Title: Human 22Rv1 prostate cancer cells treated with the PROTAC SIM1-Me versus DMSO

SIM1-Me is a proteolysis-targeting chimera (PROTAC), a molecule that links ligands for BET bromodomain proteins to a ligand for an E3 ubiquitin ligase, so that the targeted proteins are tagged with ubiquitin and destroyed by the proteasome. BET proteins such as BRD4 bind acetylated chromatin and help drive transcription of many growth-related genes. Human 22Rv1 prostate cancer cells were exposed to 5 nM SIM1-Me or DMSO vehicle for 4 hours and whole-cell proteomes were compared.

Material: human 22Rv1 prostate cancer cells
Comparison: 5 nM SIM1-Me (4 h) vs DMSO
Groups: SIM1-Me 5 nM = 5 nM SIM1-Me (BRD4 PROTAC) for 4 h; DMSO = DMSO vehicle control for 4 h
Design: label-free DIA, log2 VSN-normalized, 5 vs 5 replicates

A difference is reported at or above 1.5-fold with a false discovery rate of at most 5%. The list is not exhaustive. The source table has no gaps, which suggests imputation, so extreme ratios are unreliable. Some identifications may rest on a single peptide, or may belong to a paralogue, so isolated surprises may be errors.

Of 5952 proteins compared, none was higher and 8 lower in “SIM1-Me 5 nM” than in “DMSO”.

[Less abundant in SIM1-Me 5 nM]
symbol,name,fold_change
BRD4,Bromodomain-containing protein 4,2.1x
BHLHE41,Class E basic helix-loop-helix protein 41,1.8x
BRD2,Bromodomain-containing protein 2,1.7x
BRD3,Bromodomain-containing protein 3,1.7x
SOX9,Transcription factor SOX-9,1.7x
POLR2A,DNA-directed RNA polymerase II subunit RPB1,1.6x
NSA2,Ribosome biogenesis protein NSA2 homolog,1.6x
ARID5B,AT-rich interactive domain-containing protein 5B,1.5x

The three BET family members BRD4, BRD2 and BRD3 all fall, consistent with direct degradation, and BRD4 shows the largest drop. The other decreases include transcription factors such as SOX9, BHLHE41 and ARID5B and the large subunit of RNA polymerase II, which fits rapid loss of short-lived proteins after BET-dependent transcription is disrupted.